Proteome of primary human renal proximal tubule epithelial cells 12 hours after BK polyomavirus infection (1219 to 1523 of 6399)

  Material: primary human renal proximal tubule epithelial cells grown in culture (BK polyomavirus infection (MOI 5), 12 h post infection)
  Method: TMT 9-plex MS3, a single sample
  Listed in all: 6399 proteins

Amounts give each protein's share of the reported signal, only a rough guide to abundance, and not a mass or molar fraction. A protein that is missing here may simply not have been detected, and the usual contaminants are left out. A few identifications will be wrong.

1219. NEMF [O60524]	0.019%
1220. ATM [Q13315]	0.019%
1221. IKBIP [Q70UQ0]	0.019%
1222. MRPL45 [Q9BRJ2]	0.019%
1223. SRRM2 [Q9UQ35]	0.019%
1224. RFK [Q969G6]	0.019%
1225. ALDH1A3 [P47895]	0.019%
1226. PSMD13 [Q9UNM6]	0.019%
1227. NUCB1 [Q02818]	0.019%
1228. TMOD3 [Q9NYL9]	0.019%
1229. OAT [P04181]	0.019%
1230. STAT3 [P40763]	0.019%
1231. GALK2 [Q01415]	0.019%
1232. SAMM50 [Q9Y512]	0.019%
1233. FUS [P35637]	0.019%
1234. SNX3 [O60493]	0.019%
1235. HNRNPUL1 [Q9BUJ2]	0.019%
1236. DERA [Q9Y315]	0.019%
1237. SMARCA5 [O60264]	0.019%
1238. IGF2BP2 [F8W930]	0.019%
1239. BZW1 [Q7L1Q6]	0.019%
1240. HGD [Q93099]	0.019%
1241. CUL4B [Q13620]	0.019%
1242. RRAS2 [P62070]	0.019%
1243. GUK1 [Q16774]	0.019%
1244. SNX12 [Q9UMY4]	0.019%
1245. CCDC47 [Q96A33]	0.019%
1246. FDXR [P22570]	0.019%
1247. GULP1 [Q9UBP9]	0.019%
1248. AK1 [Q5T9B7]	0.018%
1249. MIPEP [Q99797]	0.018%
1250. ATP11A [E9PEJ6]	0.018%
1251. H6PD [O95479]	0.018%
1252. ACAD11 [Q709F0]	0.018%
1253. WASF2 [Q9Y6W5]	0.018%
1254. CUL2 [Q13617]	0.018%
1255. ARPC1A [Q92747]	0.018%
1256. NDUFS5 [O43920]	0.018%
1257. COX17 [Q14061]	0.018%
1258. SRPRA [P08240]	0.018%
1259. COLGALT1 [Q8NBJ5]	0.018%
1260. TGFBI [Q15582]	0.018%
1261. VAMP8 [Q9BV40]	0.018%
1262. PDXDC1 [Q6P996]	0.018%
1263. NUP107 [P57740]	0.018%
1264. TBCB [Q99426]	0.018%
1265. TARDBP [Q13148]	0.018%
1266. VAV2 [P52735]	0.018%
1267. MTDH [Q86UE4]	0.018%
1268. HSD17B10 [Q99714]	0.018%
1269. DNM2 [P50570]	0.018%
1270. ADNP [Q9H2P0]	0.018%
1271. SLC25A12 [O75746]	0.018%
1272. SPATA20 [Q8TB22]	0.018%
1273. DNAJC3 [Q13217]	0.018%
1274. APPL1 [Q9UKG1]	0.018%
1275. IST1 [P53990]	0.018%
1276. C16orf62 [E7EWW0]	0.018%
1277. AHCYL2 [Q96HN2]	0.018%
1278. PARP14 [Q460N5]	0.018%
1279. EIF4H [Q15056]	0.018%
1280. ZNF622 [Q969S3]	0.018%
1281. RHOC [E9PN11]	0.018%
1282. PDLIM5 [Q96HC4]	0.018%
1283. THRAP3 [Q9Y2W1]	0.018%
1284. PTK2 [E7ESA6]	0.018%
1285. RAB3GAP2 [Q9H2M9]	0.018%
1286. GPS1 [Q13098]	0.018%
1287. ADAM17 [P78536]	0.018%
1288. HOMER3 [Q9NSC5]	0.018%
1289. SERPINB9 [P50453]	0.018%
1290. DNAJB1 [P25685]	0.018%
1291. ARFGAP3 [Q9NP61]	0.018%
1292. SUGP2 [M0R2Z9]	0.018%
1293. NPEPL1 [Q8NDH3]	0.018%
1294. THY1 [E9PNQ8]	0.018%
1295. ASNS [P08243]	0.018%
1296. PSMD7 [P51665]	0.018%
1297. DDX27 [Q96GQ7]	0.018%
1298. NFKB1 [P19838]	0.018%
1299. CCDC25 [Q86WR0]	0.018%
1300. SSBP1 [Q04837]	0.018%
1301. GNL3 [Q9BVP2]	0.018%
1302. CLN5 [O75503]	0.018%
1303. WDR82 [Q6UXN9]	0.018%
1304. PSMD9 [O00233]	0.018%
1305. CIAPIN1 [Q6FI81]	0.018%
1306. RNF40 [O75150]	0.018%
1307. DNMT1 [P26358]	0.018%
1308. SLC25A6 [P12236]	0.018%
1309. UBE3A [Q05086]	0.018%
1310. RABGAP1 [Q9Y3P9]	0.018%
1311. PIN1 [Q13526]	0.018%
1312. RPAP3 [Q9H6T3]	0.018%
1313. UBE2Z [Q9H832]	0.018%
1314. FKBP1A [P62942]	0.018%
1315. EML2 [O95834]	0.018%
1316. TFPI2 [P48307]	0.018%
1317. ANP32B [Q92688]	0.018%
1318. ANKHD1 [Q8IWZ3]	0.018%
1319. REPS1 [Q96D71]	0.018%
1320. SDSL [Q96GA7]	0.018%
1321. DYNC1I2 [Q13409]	0.018%
1322. SKP1 [P63208]	0.017%
1323. PSMA6 [P60900]	0.017%
1324. SEPT10 [B5ME97]	0.017%
1325. TBC1D9B [Q66K14]	0.017%
1326. GFM1 [Q96RP9]	0.017%
1327. UBE2N [P61088]	0.017%
1328. ATRX [P46100]	0.017%
1329. MRPS5 [P82675]	0.017%
1330. CAPZA2 [P47755]	0.017%
1331. LAMP1 [P11279]	0.017%
1332. TRIP12 [Q14669]	0.017%
1333. NT5E [P21589]	0.017%
1334. U2SURP [O15042]	0.017%
1335. BMP2K [Q9NSY1]	0.017%
1336. DENND4C [Q5VZ89]	0.017%
1337. EXOC4 [Q96A65]	0.017%
1338. RB1 [P06400]	0.017%
1339. FKBP10 [Q96AY3]	0.017%
1340. LMAN1 [P49257]	0.017%
1341. PRDX4 [Q13162]	0.017%
1342. TXNRD2 [Q9NNW7]	0.017%
1343. SERPINB1 [P30740]	0.017%
1344. MICAL2 [O94851]	0.017%
1345. CCDC6 [Q16204]	0.017%
1346. ARHGAP18 [Q8N392]	0.017%
1347. VASP [P50552]	0.017%
1348. PRRC1 [Q96M27]	0.017%
1349. KIF21A [Q7Z4S6]	0.017%
1350. TSR1 [Q2NL82]	0.017%
1351. ADIRF [Q15847]	0.017%
1352. ITSN2 [Q9NZM3]	0.017%
1353. SPART [Q8N0X7]	0.017%
1354. MRPL11 [Q9Y3B7]	0.017%
1355. SWAP70 [Q9UH65]	0.017%
1356. PRPF19 [Q9UMS4]	0.017%
1357. POFUT1 [Q9H488]	0.017%
1358. APOL2 [J3KQL8]	0.017%
1359. AFDN [J3KN01]	0.017%
1360. STAU1 [O95793]	0.017%
1361. APMAP [Q9HDC9]	0.017%
1362. ZC3H7A [Q8IWR0]	0.017%
1363. AP1G1 [B3KXW5]	0.017%
1364. BLVRB [P30043]	0.017%
1365. ABCF1 [Q8NE71]	0.017%
1366. SMAP1 [Q8IYB5]	0.017%
1367. PTPN23 [Q9H3S7]	0.017%
1368. PRPH [P41219]	0.017%
1369. CCDC88A [Q3V6T2]	0.017%
1370. ENAH [Q8N8S7]	0.017%
1371. SETD3 [Q86TU7]	0.017%
1372. PPM1G [O15355]	0.017%
1373. PHLDB2 [Q86SQ0]	0.017%
1374. GBP2 [P32456]	0.017%
1375. LAMTOR1 [Q6IAA8]	0.017%
1376. SLC25A22 [Q9H936]	0.017%
1377. MYH11 [P35749]	0.017%
1378. PRKACA [P17612]	0.017%
1379. SH3GL1 [Q99961]	0.017%
1380. NIPSNAP2 [O75323]	0.017%
1381. HAGH [Q16775]	0.017%
1382. CSTF3 [Q12996]	0.017%
1383. NLN [Q9BYT8]	0.017%
1384. ZC3H15 [Q8WU90]	0.017%
1385. WDR91 [A4D1P6]	0.017%
1386. SSH3 [Q8TE77]	0.017%
1387. COX5B [P10606]	0.017%
1388. CPSF1 [Q10570]	0.017%
1389. PCBD1 [P61457]	0.017%
1390. TNPO1 [Q92973]	0.017%
1391. AGO2 [Q9UKV8]	0.017%
1392. FKBP9 [O95302]	0.017%
1393. HMOX2 [P30519]	0.017%
1394. ATP6V1D [Q9Y5K8]	0.017%
1395. FMR1 [Q06787]	0.017%
1396. EIF3F [B3KSH1]	0.017%
1397. PALS1 [Q8N3R9]	0.017%
1398. ZFR [Q96KR1]	0.017%
1399. LCMT1 [Q9UIC8]	0.017%
1400. UBLCP1 [Q8WVY7]	0.017%
1401. FNBP1L [Q5T0N5]	0.017%
1402. GGT1 [P19440]	0.017%
1403. PPP1R9A [Q9ULJ8]	0.017%
1404. ZC3H18 [E7ERS3]	0.017%
1405. RAB10 [P61026]	0.017%
1406. DLAT [P10515]	0.016%
1407. MCCC1 [Q96RQ3]	0.016%
1408. PNPT1 [Q8TCS8]	0.016%
1409. VCAM1 [P19320]	0.016%
1410. EPS15L1 [Q9UBC2]	0.016%
1411. TRIOBP [Q9H2D6]	0.016%
1412. ALDH1B1 [P30837]	0.016%
1413. NUCB2 [P80303]	0.016%
1414. CRIP2 [P52943]	0.016%
1415. BIRC6 [Q9NR09]	0.016%
1416. MCM6 [Q14566]	0.016%
1417. ALCAM [Q13740]	0.016%
1418. H2AC21 [Q8IUE6]	0.016%
1419. RAP1GDS1 [P52306]	0.016%
1420. VPS8 [Q8N3P4]	0.016%
1421. GRB2 [P62993]	0.016%
1422. TAOK1 [Q7L7X3]	0.016%
1423. SRFBP1 [Q8NEF9]	0.016%
1424. THOP1 [P52888]	0.016%
1425. EDF1 [O60869]	0.016%
1426. AHSA1 [O95433]	0.016%
1427. SMARCA4 [Q9HBD4]	0.016%
1428. GGA1 [Q9UJY5]	0.016%
1429. TRIO [O75962]	0.016%
1430. DDX50 [Q9BQ39]	0.016%
1431. ADAM9 [Q13443]	0.016%
1432. ABCC4 [O15439]	0.016%
1433. TMEM43 [Q9BTV4]	0.016%
1434. TCEA1 [P23193]	0.016%
1435. SLC16A3 [O15427]	0.016%
1436. ACSL3 [O95573]	0.016%
1437. RPL36 [Q9Y3U8]	0.016%
1438. PEX11B [O96011]	0.016%
1439. G3BP2 [Q9UN86]	0.016%
1440. PDIA5 [Q14554]	0.016%
1441. GRIPAP1 [Q4V328]	0.016%
1442. AK5 [Q9Y6K8]	0.016%
1443. GEMIN5 [Q8TEQ6]	0.016%
1444. ELMO2 [Q96JJ3]	0.016%
1445. ANK2 [Q01484]	0.016%
1446. EPB41L3 [Q9Y2J2]	0.016%
1447. PTPN14 [Q15678]	0.016%
1448. TFAM [Q00059]	0.016%
1449. CD151 [P48509]	0.016%
1450. ECH1 [Q13011]	0.016%
1451. SFN [P31947]	0.016%
1452. PREPL [Q4J6C6]	0.016%
1453. RPL18 [J3QQ67]	0.016%
1454. NDUFA10 [E7ESZ7]	0.016%
1455. LIMS1 [P48059]	0.016%
1456. MPI [P34949]	0.016%
1457. SNAP23 [O00161]	0.016%
1458. PFDN5 [Q99471]	0.016%
1459. CRTAP [O75718]	0.016%
1460. HSPA12A [O43301]	0.016%
1461. JAK1 [P23458]	0.016%
1462. SEC24D [O94855]	0.016%
1463. BPTF [Q12830]	0.016%
1464. BROX [Q5VW32]	0.016%
1465. U2AF2 [P26368]	0.016%
1466. NUP50 [Q9UKX7]	0.016%
1467. ERLIN2 [O94905]	0.016%
1468. OSBPL8 [Q9BZF1]	0.016%
1469. TXNDC9 [O14530]	0.016%
1470. NF2 [P35240]	0.016%
1471. VPS18 [Q9P253]	0.016%
1472. USP24 [Q9UPU5]	0.016%
1473. HPCAL1 [P37235]	0.016%
1474. AP3S1 [Q92572]	0.016%
1475. MIX23 [Q4VC31]	0.016%
1476. MTMR6 [Q9Y217]	0.016%
1477. FUCA2 [Q9BTY2]	0.016%
1478. GLO1 [Q04760]	0.016%
1479. PDCD5 [O14737]	0.016%
1480. NEK9 [Q8TD19]	0.016%
1481. HTT [P42858]	0.016%
1482. PRCP [P42785]	0.016%
1483. PLS1 [Q14651]	0.016%
1484. SMC2 [O95347]	0.016%
1485. RBM25 [P49756]	0.016%
1486. VIPAS39 [G3V4K3]	0.016%
1487. SRSF1 [J3KTL2]	0.016%
1488. HBS1L [Q9Y450]	0.016%
1489. MRPS27 [Q92552]	0.016%
1490. CSK [P41240]	0.016%
1491. ATP13A1 [Q9HD20]	0.016%
1492. NAGK [Q9UJ70]	0.016%
1493. RBCK1 [Q9BYM8]	0.016%
1494. DDX18 [Q9NVP1]	0.016%
1495. FNDC3B [Q53EP0]	0.016%
1496. SAFB2 [Q14151]	0.016%
1497. CRKL [P46109]	0.016%
1498. PGLS [O95336]	0.016%
1499. GSDME [O60443]	0.016%
1500. CRMP1 [Q14194]	0.016%
1501. DTYMK [P23919]	0.015%
1502. LARP4B [Q92615]	0.015%
1503. BCAP29 [Q9UHQ4]	0.015%
1504. SMG8 [Q8ND04]	0.015%
1505. LMAN2 [Q12907]	0.015%
1506. CUL1 [Q13616]	0.015%
1507. TMT1B [Q6UX53]	0.015%
1508. GRN [P28799]	0.015%
1509. FMNL2 [Q96PY5]	0.015%
1510. CC2D1A [Q6P1N0]	0.015%
1511. WDR44 [Q5JSH3]	0.015%
1512. HEBP1 [Q9NRV9]	0.015%
1513. UBA2 [Q9UBT2]	0.015%
1514. DYNLL1 [P63167]	0.015%
1515. DIP2B [Q9P265]	0.015%
1516. PSIP1 [O75475]	0.015%
1517. C3 [P01024]	0.015%
1518. PTGFRN [Q9P2B2]	0.015%
1519. S100A13 [Q99584]	0.015%
1520. SMC4 [Q9NTJ3]	0.015%
1521. UGT1A6 [P19224]	0.015%
1522. ANO10 [Q9NW15]	0.015%
1523. PAPSS1 [O43252]	0.015%